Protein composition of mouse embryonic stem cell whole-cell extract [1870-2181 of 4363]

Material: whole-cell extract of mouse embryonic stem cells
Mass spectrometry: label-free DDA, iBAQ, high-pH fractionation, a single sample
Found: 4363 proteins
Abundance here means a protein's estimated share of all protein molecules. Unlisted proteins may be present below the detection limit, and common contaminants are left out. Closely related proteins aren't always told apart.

1870. Rab5c [13 ppm]
1871. Rbp1 [13 ppm]
1872. Sucla2 [13 ppm]
1873. Mapk14 [13 ppm]
1874. Lmnb2 [13 ppm]
1875. Sdad1 [13 ppm]
1876. Hmgxb4 [13 ppm]
1877. Naxe [13 ppm]
1878. Mnt [13 ppm]
1879. Nr0b1 [13 ppm]
1880. Ska2 [13 ppm]
1881. Imp3 [13 ppm]
1882. Pex14 [12 ppm]
1883. Eif2b3 [12 ppm]
1884. Nup58 [12 ppm]
1885. Gnb2 [12 ppm]
1886. Mki67 [12 ppm]
1887. Smn1 [12 ppm]
1888. Pitrm1 [12 ppm]
1889. Smc4 [12 ppm]
1890. Mtrex [12 ppm]
1891. Snapin [12 ppm]
1892. Chordc1 [12 ppm]
1893. Mcmbp [12 ppm]
1894. Eloa [12 ppm]
1895. Sap30 [12 ppm]
1896. Rab2a [12 ppm]
1897. Arl1 [12 ppm]
1898. Wnk1 [12 ppm]
1899. Cmss1 [12 ppm]
1900. Rmi2 [12 ppm]
1901. Pold3 [12 ppm]
1902. Cnpy2 [12 ppm]
1903. Snapc2 [12 ppm]
1904. Ndufs4 [12 ppm]
1905. Cdc5l [12 ppm]
1906. Plk1 [12 ppm]
1907. Trappc3 [12 ppm]
1908. Cul5 [12 ppm]
1909. Prrc2c [12 ppm]
1910. Eif1ad [12 ppm]
1911. Ppa2 [12 ppm]
1912. Gfus [12 ppm]
1913. Cops6 [12 ppm]
1914. Mrpl1 [12 ppm]
1915. Nop53 [12 ppm]
1916. Rbm38/Rbm24 [12 ppm]
1917. Elp4 [12 ppm]
1918. Oxct1 [12 ppm]
1919. Ctps1 [12 ppm]
1920. Dlgap5 [12 ppm]
1921. Prpf6 [12 ppm]
1922. Vcl [12 ppm]
1923. Bod1 [12 ppm]
1924. Uso1 [12 ppm]
1925. Tamm41 [12 ppm]
1926. Eif2b5 [12 ppm]
1927. Crmp1 [12 ppm]
1928. Ddx49 [12 ppm]
1929. Prkar2a [12 ppm]
1930. Actr6 [12 ppm]
1931. Wdhd1 [12 ppm]
1932. Rtn4 [12 ppm]
1933. Klf13 [12 ppm]
1934. Txlna [12 ppm]
1935. Uba5 [12 ppm]
1936. Qki [12 ppm]
1937. Sptan1 [12 ppm]
1938. Lypla1 [12 ppm]
1939. H2ac21 [12 ppm]
1940. Ncaph [12 ppm]
1941. Rprd1a [12 ppm]
1942. Atad3a [12 ppm]
1943. Rab1b [12 ppm]
1944. Mrps7 [12 ppm]
1945. Cbr3 [12 ppm]
1946. Thoc2 [11 ppm]
1947. Mettl6 [11 ppm]
1948. Commd6 [11 ppm]
1949. Iscu [11 ppm]
1950. Ipo9 [11 ppm]
1951. Anapc16 [11 ppm]
1952. Myh10 [11 ppm]
1953. Timm17b [11 ppm]
1954. Cenpt [11 ppm]
1955. Zc3h14 [11 ppm]
1956. Rad21 [11 ppm]
1957. Uba52/Ubb/Ubc [11 ppm]
1958. Ttc27 [11 ppm]
1959. Cstf2t [11 ppm]
1960. Rab14 [11 ppm]
1961. Epb41l2 [11 ppm]
1962. Armc1 [11 ppm]
1963. Srsf11 [11 ppm]
1964. Ino80c [11 ppm]
1965. Dap3 [11 ppm]
1966. Atp1a1 [11 ppm]
1967. Tmod3 [11 ppm]
1968. Psmf1 [11 ppm]
1969. Spats2 [11 ppm]
1970. Bcl10 [11 ppm]
1971. Sec23ip [11 ppm]
1972. Bsg [11 ppm]
1973. Osgep [11 ppm]
1974. Morc3 [11 ppm]
1975. Meaf6 [11 ppm]
1976. Lamtor5 [11 ppm]
1977. Tuba4a [11 ppm]
1978. Dpysl2 [11 ppm]
1979. Nup88 [11 ppm]
1980. Rab10 [11 ppm]
1981. Stam [11 ppm]
1982. Mt1 [11 ppm]
1983. Dhx38 [11 ppm]
1984. Atp6v1h [11 ppm]
1985. Snx30 [11 ppm]
1986. Pip4k2c [11 ppm]
1987. Pcyt1a [11 ppm]
1988. Chmp1b2 [11 ppm]
1989. Pttg1 [11 ppm]
1990. Lima1 [11 ppm]
1991. Timm44 [11 ppm]
1992. Q8K039 Uncharacterized protein KIAA1143 homolog [11 ppm]
1993. Prkcsh [10 ppm]
1994. Sptbn1 [10 ppm]
1995. Sntb2 [10 ppm]
1996. Rad23a [10 ppm]
1997. Ppat [10 ppm]
1998. Spout1 [10 ppm]
1999. Sirt6 [10 ppm]
2000. Exosc9 [10 ppm]
2001. Fip1l1 [10 ppm]
2002. Gemin6 [10 ppm]
2003. Ube2k [10 ppm]
2004. Bud23 [10 ppm]
2005. Atp2a2 [10 ppm]
2006. Ythdf3 [10 ppm]
2007. Seh1l [10 ppm]
2008. Ncbp2 [10 ppm]
2009. Vps28 [10 ppm]
2010. Copb2 [10 ppm]
2011. Spns1 [10 ppm]
2012. Gnl2 [10 ppm]
2013. Chmp4c [10 ppm]
2014. Serpinb9b [10 ppm]
2015. Cab39 [10 ppm]
2016. Tuba1a [10 ppm]
2017. Wwp2 [10 ppm]
2018. Rexo4 [10 ppm]
2019. Rfc3 [10 ppm]
2020. Commd1 [10 ppm]
2021. Wdr82 [10 ppm]
2022. Sh3glb2 [10 ppm]
2023. Dnmt3b [10 ppm]
2024. Nxt1 [10 ppm]
2025. Rbm25 [10 ppm]
2026. Rabep1 [9.9 ppm]
2027. Xpo4 [9.9 ppm]
2028. Prkci [9.9 ppm]
2029. Rrp1 [9.9 ppm]
2030. Ddx46 [9.9 ppm]
2031. Khdrbs3 [9.9 ppm]
2032. Slc25a20 [9.9 ppm]
2033. Map7d1 [9.9 ppm]
2034. Otud6b [9.9 ppm]
2035. Ttc33 [9.8 ppm]
2036. Aifm1 [9.8 ppm]
2037. Trip12 [9.8 ppm]
2038. Rpp25l [9.8 ppm]
2039. Cc2d1b [9.8 ppm]
2040. Spc25 [9.8 ppm]
2041. Wipi2 [9.8 ppm]
2042. Rab4b [9.7 ppm]
2043. Cwc25 [9.7 ppm]
2044. Ubap2l [9.7 ppm]
2045. Fbxo22 [9.7 ppm]
2046. Trim71 [9.7 ppm]
2047. Thrap3 [9.7 ppm]
2048. Ngrn [9.7 ppm]
2049. Psrc1 [9.7 ppm]
2050. Tmem209 [9.6 ppm]
2051. Cad [9.6 ppm]
2052. Sgf29 [9.6 ppm]
2053. Atl2 [9.6 ppm]
2054. Dnajc15 [9.6 ppm]
2055. Znf414 [9.6 ppm]
2056. Ube2t [9.6 ppm]
2057. Rbm34 [9.5 ppm]
2058. Wdr77 [9.5 ppm]
2059. Med7 [9.5 ppm]
2060. Rnmt [9.5 ppm]
2061. Gpn1 [9.5 ppm]
2062. Gga3 [9.5 ppm]
2063. Ftsj1 [9.5 ppm]
2064. Aldoc [9.4 ppm]
2065. Cnot8 [9.4 ppm]
2066. Pus10 [9.4 ppm]
2067. Bnip1 [9.4 ppm]
2068. Dnajc24 [9.4 ppm]
2069. Cdca2 [9.4 ppm]
2070. Smg9 [9.4 ppm]
2071. Isoc1 [9.4 ppm]
2072. Skic8 [9.4 ppm]
2073. Hp1bp3 [9.3 ppm]
2074. Cops7a [9.3 ppm]
2075. Sfxn1 [9.3 ppm]
2076. Ephx2 [9.3 ppm]
2077. Sephs2 [9.3 ppm]
2078. Airim [9.3 ppm]
2079. Knop1 [9.3 ppm]
2080. Dazl [9.3 ppm]
2081. Nudt4 [9.3 ppm]
2082. Flnb [9.2 ppm]
2083. Msn [9.2 ppm]
2084. Stk24 [9.2 ppm]
2085. Nkapd1 [9.2 ppm]
2086. Fsaf1 [9.2 ppm]
2087. Ttc5 [9.2 ppm]
2088. Nucks1 [9.2 ppm]
2089. Glmn [9.2 ppm]
2090. Rmnd5a [9.2 ppm]
2091. Drg2 [9.2 ppm]
2092. Jup [9.2 ppm]
2093. Rad50 [9.2 ppm]
2094. Ppil2 [9.1 ppm]
2095. Trip13 [9.1 ppm]
2096. Edc4 [9.1 ppm]
2097. Smarcd1 [9.1 ppm]
2098. Stard4 [9.1 ppm]
2099. Pum2 [9 ppm]
2100. Arl14epl [9 ppm]
2101. Cpsf3 [9 ppm]
2102. Nsl1 [9 ppm]
2103. Sart1 [9 ppm]
2104. Jade1 [9 ppm]
2105. Scnm1 [9 ppm]
2106. Mrps35 [8.9 ppm]
2107. Dync1h1 [8.9 ppm]
2108. Med15 [8.9 ppm]
2109. Samd1 [8.8 ppm]
2110. Hnrnpr [8.8 ppm]
2111. Nudt16l1 [8.8 ppm]
2112. Rras2 [8.8 ppm]
2113. Ddx42 [8.8 ppm]
2114. Atf1 [8.8 ppm]
2115. Dnttip2 [8.8 ppm]
2116. Derl2 [8.8 ppm]
2117. Lrch4 [8.8 ppm]
2118. Akirin2 [8.7 ppm]
2119. Riox2 [8.7 ppm]
2120. Bbc3 [8.7 ppm]
2121. Ndufb11 [8.7 ppm]
2122. Hspa14 [8.7 ppm]
2123. Ranbp2 [8.7 ppm]
2124. Ppp2r5e [8.7 ppm]
2125. Pdk1 [8.7 ppm]
2126. Scaf11 [8.7 ppm]
2127. Zc3h4 [8.7 ppm]
2128. Inpp5d [8.6 ppm]
2129. Fhl1 [8.6 ppm]
2130. Kat7 [8.6 ppm]
2131. Map7 [8.6 ppm]
2132. Gabpb1 [8.6 ppm]
2133. Utp3 [8.5 ppm]
2134. Tigar [8.5 ppm]
2135. Dvl2 [8.5 ppm]
2136. Tppp3 [8.5 ppm]
2137. Txnrd1 [8.5 ppm]
2138. Adi1 [8.5 ppm]
2139. Heatr1 [8.5 ppm]
2140. Ptpa [8.5 ppm]
2141. Necap2 [8.5 ppm]
2142. Pak1ip1 [8.5 ppm]
2143. Zcchc8 [8.4 ppm]
2144. Zfp334 [8.4 ppm]
2145. Rab35 [8.4 ppm]
2146. Pitpna [8.4 ppm]
2147. Nabp1 [8.4 ppm]
2148. Ap2a1 [8.4 ppm]
2149. Mrps5 [8.4 ppm]
2150. Ankfy1 [8.4 ppm]
2151. Ndufa10 [8.4 ppm]
2152. Bud13 [8.4 ppm]
2153. Cisd2 [8.4 ppm]
2154. Aebp2 [8.4 ppm]
2155. Mad1l1 [8.3 ppm]
2156. Colgalt1 [8.3 ppm]
2157. Cfap36 [8.3 ppm]
2158. Ap1s1 [8.3 ppm]
2159. Map1lc3b [8.3 ppm]
2160. Fcf1 [8.2 ppm]
2161. Mrto4 [8.2 ppm]
2162. Mrps34 [8.2 ppm]
2163. Rnf126 [8.2 ppm]
2164. Srek1ip1 [8.2 ppm]
2165. Ppp6r3 [8.2 ppm]
2166. S100pbp [8.2 ppm]
2167. Bet1l [8.2 ppm]
2168. Nop14 [8.2 ppm]
2169. Rpn1 [8.2 ppm]
2170. Psmd10 [8.1 ppm]
2171. Eml4 [8.1 ppm]
2172. R3hdm4 [8.1 ppm]
2173. Krt8 [8.1 ppm]
2174. Ppcs [8.1 ppm]
2175. Fblim1 [8.1 ppm]
2176. Tbce [8.1 ppm]
2177. Lonp1 [8 ppm]
2178. Arfip1 [8 ppm]
2179. Wdr36 [8 ppm]
2180. Me2 [8 ppm]
2181. Rtn3 [8 ppm]